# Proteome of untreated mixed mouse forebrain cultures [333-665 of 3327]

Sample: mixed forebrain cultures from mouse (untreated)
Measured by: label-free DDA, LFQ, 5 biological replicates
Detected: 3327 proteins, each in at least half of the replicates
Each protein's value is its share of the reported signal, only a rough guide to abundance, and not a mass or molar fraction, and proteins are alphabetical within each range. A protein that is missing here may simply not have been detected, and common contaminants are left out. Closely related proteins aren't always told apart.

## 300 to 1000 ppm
Aak1 (AP2-associated protein kinase 1); Acaa1a (3-ketoacyl-CoA thiolase A, peroxisomal); Acadvl (Very long-chain specific acyl-CoA dehydrogenase, mitochondrial); Acox1 (Peroxisomal acyl-coenzyme A oxidase 1); Actbl2 (Beta-actin-like protein 2); Actn1 (Alpha-actinin-1); Actr1a (Alpha-centractin); Actr2 (Actin-related protein 2); Adap1 (ArfGAP with dual PH domains 1); Add2 (Beta-adducin); Add3 (Gamma-adducin); Agk (Acylglycerol kinase, mitochondrial); Ak1 (Adenylate kinase isoenzyme 1); Ak3 (GTP:AMP phosphotransferase AK3, mitochondrial); Aldh1b1 (Aldehyde dehydrogenase X, mitochondrial); Aldh1l1 (Cytosolic 10-formyltetrahydrofolate dehydrogenase); Aldh6a1 (Methylmalonate-semialdehyde/malonate-semialdehyde dehydrogenase [acylating], mitochondrial).
Alg2 (Alpha-1,3/1,6-mannosyltransferase ALG2); Ap1b1 (AP-1 complex subunit beta-1); Ap2s1 (AP-2 complex subunit sigma); Ap3b2 (AP-3 complex subunit beta-2); Ap3d1 (AP-3 complex subunit delta-1); Arpc1a (Actin-related protein 2/3 complex subunit 1A); Arpc2 (Actin-related protein 2/3 complex subunit 2); Arpc4 (Actin-related protein 2/3 complex subunit 4); Atp5me (ATP synthase F(0) complex subunit e, mitochondrial); Atp5mg (ATP synthase F(0) complex subunit g, mitochondrial); Baiap2 (BAR/IMD domain-containing adapter protein 2); Bin1 (Myc box-dependent-interacting protein 1); Bsg (Basigin); C1qbp (Complement component 1 Q subcomponent-binding protein, mitochondrial); Cadm2 (Cell adhesion molecule 2); Calu (Calumenin); Camkv (CaM kinase-like vesicle-associated protein).
Capzb (F-actin-capping protein subunit beta); Cask (Peripheral plasma membrane protein CASK); Cct5 (T-complex protein 1 subunit epsilon); Cdc42 (Cell division control protein 42 homolog); Ckap4 (Cytoskeleton-associated protein 4); Ckap5 (Cytoskeleton-associated protein 5); Cox7a2 (Cytochrome c oxidase subunit 7A2, mitochondrial); Csnk2a1 (Casein kinase II subunit alpha); Dars1 (Aspartate--tRNA ligase, cytoplasmic); Ddah1 (N(G),N(G)-dimethylarginine dimethylaminohydrolase 1); Ddx17 (Probable ATP-dependent RNA helicase DDX17); Ddx3x/D1Pas1 (ATP-dependent RNA helicase DDX3X); Ddx5 (Probable ATP-dependent RNA helicase DDX5); Dhx9 (ATP-dependent RNA helicase A); Dlg3 (Disks large homolog 3); Dlg4 (Disks large homolog 4); Dmxl2 (DmX-like protein 2).
Dnajc5 (DnaJ homolog subfamily C member 5); Dync1li1 (Cytoplasmic dynein 1 light intermediate chain 1); Eef1a2 (Elongation factor 1-alpha 2); Eef1g (Elongation factor 1-gamma); Ehd3 (EH domain-containing protein 3); Epb41l2 (Band 4.1-like protein 2); Ephx1 (Epoxide hydrolase 1); Ero1a (ERO1-like protein alpha); Etfa (Electron transfer flavoprotein subunit alpha, mitochondrial); Fis1 (Mitochondrial fission 1 protein); Flot2 (Flotillin-2); Gars1 (Glycine--tRNA ligase); Gda (Guanine deaminase); Gdap1l1 (Ganglioside-induced differentiation-associated protein 1-like 1); Gnai2 (Guanine nucleotide-binding protein G(i) subunit alpha-2); Gphn (Gephyrin); Gprin1 (G protein-regulated inducer of neurite outgrowth 1).
Gstm1 (Glutathione S-transferase Mu 1); H1-2 (Histone H1.2); H1-4 (Histone H1.4); H3c2 (Histone H3.2); Hacd3 (Very-long-chain (3R)-3-hydroxyacyl-CoA dehydratase 3); Hnrnpa0 (Heterogeneous nuclear ribonucleoprotein A0); Hnrnpc (Heterogeneous nuclear ribonucleoproteins C1/C2); Hnrnpd (Heterogeneous nuclear ribonucleoprotein D0); Hnrnpr (Heterogeneous nuclear ribonucleoprotein Q); Hras (GTPase HRas); Hsd17b10 (3-hydroxyacyl-CoA dehydrogenase type-2); Hsd17b12 (Very-long-chain 3-oxoacyl-CoA reductase); Hsd17b4 (Peroxisomal multifunctional enzyme type 2); Iars2 (Isoleucine--tRNA ligase, mitochondrial); Ilf2 (Interleukin enhancer-binding factor 2); Kif2a (Kinesin-like protein KIF2A); Lmnb1 (Lamin-B1).
Lrp1 (Prolow-density lipoprotein receptor-related protein 1); Lrrc59 (Leucine-rich repeat-containing protein 59); Macroh2a1 (Core histone macro-H2A.1); Map4 (Microtubule-associated protein 4); Mapk1 (Mitogen-activated protein kinase 1); Mapre1 (Microtubule-associated protein RP/EB family member 1); Marcks (Myristoylated alanine-rich C-kinase substrate); Me2 (NAD-dependent malic enzyme, mitochondrial); Mpc2 (Mitochondrial pyruvate carrier 2); Mpst (3-mercaptopyruvate sulfurtransferase); Myl6 (Myosin light polypeptide 6); Myo18a (Unconventional myosin-XVIIIa); Napa (Alpha-soluble NSF attachment protein); Napg (Gamma-soluble NSF attachment protein); Ncam2 (Neural cell adhesion molecule 2); Ncdn (Neurochondrin); Nceh1 (Neutral cholesterol ester hydrolase 1).
Ncl (Nucleolin); Ndrg3 (Protein NDRG3); Ndufa12 (NADH dehydrogenase [ubiquinone] 1 alpha subcomplex subunit 12); Ndufa4 (Cytochrome c oxidase subunit NDUFA4); Ndufb10 (NADH dehydrogenase [ubiquinone] 1 beta subcomplex subunit 10); Nefl (Neurofilament light polypeptide); Nln (Neurolysin, mitochondrial); Nono (Non-POU domain-containing octamer-binding protein); Nrcam (Neuronal cell adhesion molecule); Ntm (Neurotrimin); Otub1 (Ubiquitin thioesterase OTUB1); Pafah1b1 (Platelet-activating factor acetylhydrolase IB subunit beta); Palm (Paralemmin-1); Pdia4 (Protein disulfide-isomerase A4); Pdxk (Pyridoxal kinase); Pgm2l1 (Glucose 1,6-bisphosphate synthase); Pitpna (Phosphatidylinositol transfer protein alpha isoform).
Plcb1 (1-phosphatidylinositol 4,5-bisphosphate phosphodiesterase beta-1); Plxna4 (Plexin-A4); Ppa1 (Inorganic pyrophosphatase); Ppp1r9b (Neurabin-2); Ppp2cb (Serine/threonine-protein phosphatase 2A catalytic subunit beta isoform); Ppp3cb (Serine/threonine-protein phosphatase 2B catalytic subunit beta isoform); Ppp3r1 (Calcineurin subunit B type 1); Prdx1 (Peroxiredoxin-1); Prkaca (cAMP-dependent protein kinase catalytic subunit alpha); Prkcb (Protein kinase C beta type); Psmc1 (26S proteasome regulatory subunit 4); Psmc5 (26S proteasome regulatory subunit 8); Psmd11 (26S proteasome non-ATPase regulatory subunit 11); Psmd2 (26S proteasome non-ATPase regulatory subunit 2); Ptprs (Receptor-type tyrosine-protein phosphatase S); Rab11b (Ras-related protein Rab-11B); Rab5c (Ras-related protein Rab-5C).
Rala (Ras-related protein Ral-A); Rap1b (Ras-related protein Rap-1b); Relch (RAB11-binding protein RELCH); Rhoa (Transforming protein RhoA); Rph3a (Rabphilin-3A); Rpl13 (Large ribosomal subunit protein eL13); Rpl4 (Large ribosomal subunit protein uL4); Rplp0 (Large ribosomal subunit protein uL10); Rps13 (Small ribosomal subunit protein uS15); Rps2 (Small ribosomal subunit protein uS5); Rps20 (Small ribosomal subunit protein uS10); Rps25 (Small ribosomal subunit protein eS25); Rps27a/Ubb/Ubc (Ubiquitin-ribosomal protein eS31 fusion protein); Rps4x (Small ribosomal subunit protein eS4); Rpsa (Small ribosomal subunit protein uS2); Samm50 (Sorting and assembly machinery component 50 homolog); Sars1 (Serine--tRNA ligase, cytoplasmic).
Scamp1 (Secretory carrier-associated membrane protein 1); Scrn1 (Secernin-1); Septin3 (Neuronal-specific septin-3); Septin6 (Septin-6); Serpinh1 (Serpin H1); Sfxn1 (Sideroflexin-1); Sgip1 (SH3-containing GRB2-like protein 3-interacting protein 1); Sh3gl2 (Endophilin-A1); Sirpa (Tyrosine-protein phosphatase non-receptor type substrate 1); Slc25a11 (Mitochondrial 2-oxoglutarate/malate carrier protein); Snd1 (Staphylococcal nuclease domain-containing protein 1); Sod2 (Superoxide dismutase [Mn], mitochondrial); Stip1 (Stress-induced-phosphoprotein 1); Stmn1 (Stathmin); Suclg1 (Succinate--CoA ligase [ADP/GDP-forming] subunit alpha, mitochondrial); Synj1 (Synaptojanin-1); Tfrc (Transferrin receptor protein 1).
Tln2 (Talin-2); Tmod2 (Tropomodulin-2); Tomm70 (Mitochondrial import receptor subunit TOM70); Top2b (DNA topoisomerase 2-beta); Tpp2 (Tripeptidyl-peptidase 2); Trap1 (Heat shock protein 75 kDa, mitochondrial); Uqcr10 (Cytochrome b-c1 complex subunit 9); Usp5 (Ubiquitin carboxyl-terminal hydrolase 5); Vapa (Vesicle-associated membrane protein-associated protein A); Vapb (Vesicle-associated membrane protein-associated protein B).

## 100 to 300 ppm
Abi1 (Abl interactor 1); Acad9 (Complex I assembly factor ACAD9, mitochondrial); Acadsb (Short/branched chain specific acyl-CoA dehydrogenase, mitochondrial); Acsl3 (Fatty acid CoA ligase Acsl3); Agpat3 (1-acyl-sn-glycerol-3-phosphate acyltransferase gamma); Aifm1 (Apoptosis-inducing factor 1, mitochondrial); Akr1a1 (Aldo-keto reductase family 1 member A1); Aldh1l2 (Mitochondrial 10-formyltetrahydrofolate dehydrogenase); Aqp4 (Aquaporin-4); Arl6ip5 (PRA1 family protein 3).
Astn1 (Astrotactin-1); Atp2b3 (Calcium-transporting ATPase); Atp5mk (ATP synthase F(0) complex subunit k, mitochondrial); Atp6v0c (V-type proton ATPase 16 kDa proteolipid subunit c); Atp6v1g2 (V-type proton ATPase subunit G 2); Atp8a1 (Phospholipid-transporting ATPase IA); Bcat1 (Branched-chain-amino-acid aminotransferase, cytosolic); Camk2d (Calcium/calmodulin-dependent protein kinase type II subunit delta); Cat (Catalase); Cdh2 (Cadherin-2).
Cdipt (CDP-diacylglycerol--inositol 3-phosphatidyltransferase); Clasp2 (CLIP-associating protein 2); Clip2 (CAP-Gly domain-containing linker protein 2); Cmpk1 (UMP-CMP kinase); Cndp2 (Cytosolic non-specific dipeptidase); Cnrip1 (CB1 cannabinoid receptor-interacting protein 1); Cntnap1 (Contactin-associated protein 1); Coro1c (Coronin-1C); Cox5b (Cytochrome c oxidase subunit 5B, mitochondrial); Ctnna1 (Catenin alpha-1).
Ctnnd2 (Catenin delta-2); Ctsd (Cathepsin D); Cxadr (Coxsackievirus and adenovirus receptor homolog); Cyb5a (Cytochrome b5); Cyrib (CYFIP-related Rac1 interactor B); Dbt (Lipoamide acyltransferase component of branched-chain alpha-keto acid dehydrogenase complex, mitochondrial); Ddost (Dolichyl-diphosphooligosaccharide--protein glycosyltransferase 48 kDa subunit); Dnaja1 (DnaJ homolog subfamily A member 1); Dnajc6 (Auxilin); Dnm3 (Dynamin-3).
Dpp6 (A-type potassium channel modulatory protein DPP6); Dst (Dystonin); Eif5a/Eif5a2 (Eukaryotic translation initiation factor 5A-1); Elavl1 (ELAV-like protein 1); Emc1 (ER membrane protein complex subunit 1); Eprs1 (Bifunctional glutamate/proline--tRNA ligase); Ezr (Ezrin); Fabp5 (Fatty acid-binding protein 5); Fabp7 (Fatty acid-binding protein, brain); Farp1 (FERM, ARHGEF and pleckstrin domain-containing protein 1).
Fkbp1a (Peptidyl-prolyl cis-trans isomerase FKBP1A); Flot1 (Flotillin-1); Fus (RNA-binding protein FUS); Glul (Glutamine synthetase); Gnas (Guanine nucleotide-binding protein G(s) subunit alpha isoforms XLas); Gng4 (Guanine nucleotide-binding protein G(I)/G(S)/G(O) subunit gamma-4); Gria2 (Glutamate receptor 2); H2az2/H2az1 (Histone H2A.V); Hnrnpul2 (Heterogeneous nuclear ribonucleoprotein U-like protein 2); Hpca (Neuron-specific calcium-binding protein hippocalcin).
Ipo5 (Importin-5); Lars1 (Leucine--tRNA ligase, cytoplasmic); Lsamp (Limbic system-associated membrane protein); Map1lc3b (Microtubule-associated protein 1 light chain 3 beta); Map2k1 (Dual specificity mitogen-activated protein kinase kinase 1); Mapre2 (Microtubule-associated protein RP/EB family member 2); Mcu (Calcium uniporter protein, mitochondrial); Me1 (NADP-dependent malic enzyme); Mff (Mitochondrial fission factor); Mgst3 (Glutathione S-transferase 3, mitochondrial).
Mtfr1l (Mitochondrial fission regulator 1-like); Mtnd4 (NADH-ubiquinone oxidoreductase chain 4); Myef2 (Myelin expression factor 2); Myh9 (Myosin-9); Myl12b/Myl9 (Myosin regulatory light chain 12B); Nars1 (Asparagine--tRNA ligase, cytoplasmic); Nbea (Neurobeachin); Ndrg4 (Protein NDRG4); Ndufa13 (NADH dehydrogenase [ubiquinone] 1 alpha subcomplex subunit 13); Ndufa6 (NADH dehydrogenase [ubiquinone] 1 alpha subcomplex subunit 6).
Ndufb4 (NADH dehydrogenase [ubiquinone] 1 beta subcomplex subunit 4); Ndufb5 (NADH dehydrogenase [ubiquinone] 1 beta subcomplex subunit 5, mitochondrial); Ndufs4 (NADH dehydrogenase [ubiquinone] iron-sulfur protein 4, mitochondrial); Negr1 (Neuronal growth regulator 1); Nt5dc3 (5'-nucleotidase domain-containing protein 3); Ociad1 (OCIA domain-containing protein 1); Pabpc1 (Polyadenylate-binding protein 1); Pacsin1 (Protein kinase C and casein kinase substrate in neurons protein 1); Paics (Bifunctional phosphoribosylaminoimidazole carboxylase/phosphoribosylaminoimidazole succinocarboxamide synthetase); Park7 (Parkinson disease protein 7 homolog).
Pcbp1 (Poly(rC)-binding protein 1); Pcbp2 (Poly(rC)-binding protein 2); Pcca (Propionyl-CoA carboxylase alpha chain, mitochondrial); Pclo (Protein piccolo); Pdhx (Pyruvate dehydrogenase protein X component, mitochondrial); Pfn2 (Profilin-2); Phgdh (D-3-phosphoglycerate dehydrogenase); Pmpca (Mitochondrial-processing peptidase subunit alpha); Ppfia3 (Liprin-alpha-3); Ppp1r7 (Protein phosphatase 1 regulatory subunit 7).
Ppp2r2a (Serine/threonine-protein phosphatase 2A 55 kDa regulatory subunit B alpha isoform); Praf2 (PRA1 family protein 2); Prep (Prolyl endopeptidase); Prkar2a (cAMP-dependent protein kinase type II-alpha regulatory subunit); Prpf19 (Pre-mRNA-processing factor 19); Prpf8 (Pre-mRNA-processing-splicing factor 8); Psat1 (Phosphoserine aminotransferase); Psd3 (PH and SEC7 domain-containing protein 3); Psmc2 (26S proteasome regulatory subunit 7); Psmc4 (26S proteasome regulatory subunit 6B).
Psmc6 (26S proteasome regulatory subunit 10B); Psmd1 (26S proteasome non-ATPase regulatory subunit 1); Rab18 (Ras-related protein Rab-18); Ran (GTP-binding nuclear protein Ran); Rbmxl1 (RNA binding motif protein, X-linked-like-1); Rcn2 (Reticulocalbin-2); Rpl10a (Large ribosomal subunit protein uL1); Rpl18 (Large ribosomal subunit protein eL18); Rpl3 (Large ribosomal subunit protein uL3); Rpl6 (Large ribosomal subunit protein eL6).
Rpl7a (Large ribosomal subunit protein eL8); Rps7 (Small ribosomal subunit protein eS7); Rps8 (Small ribosomal subunit protein eS8); Rufy3 (Protein RUFY3); Scn2a (Sodium channel protein type 2 subunit alpha); Sdhc (Succinate dehydrogenase cytochrome b560 subunit, mitochondrial); Septin8 (Septin-8); Sfxn5 (Sideroflexin-5); Slc17a7 (Vesicular glutamate transporter 1); Slc2a3 (Solute carrier family 2, facilitated glucose transporter member 3).
Slc32a1 (Vesicular inhibitory amino acid transporter); Slc8a1 (Sodium/calcium exchanger 1); Snrnp200 (U5 small nuclear ribonucleoprotein 200 kDa helicase); Srsf7 (Serine/arginine-rich splicing factor 7); St13 (Hsc70-interacting protein); Stoml2 (Stomatin-like protein 2, mitochondrial); Sv2b (Synaptic vesicle glycoprotein 2B); Syncrip (Heterogeneous nuclear ribonucleoprotein Q); Syngap1 (Ras/Rap GTPase-activating protein SynGAP); Tardbp (TAR DNA-binding protein 43).
Tmed10 (Transmembrane emp24 domain-containing protein 10); Tmsb10 (Thymosin beta-10); Tomm40 (Mitochondrial import receptor subunit TOM40 homolog); Trim2 (Tripartite motif-containing protein 2); Ube2n (Ubiquitin-conjugating enzyme E2 N); Ubqln2 (Ubiquilin-2); Uggt1 (UDP-glucose:glycoprotein glucosyltransferase 1); Uqcrb (Cytochrome b-c1 complex subunit 7); Usp9x (Ubiquitin carboxyl-terminal hydrolase 9X); Vgf (Neurosecretory protein VGF).
Vps26b (Vacuolar protein sorting-associated protein 26B); Wdr7 (WD repeat-containing protein 7); Yars1 (Tyrosine--tRNA ligase, cytoplasmic).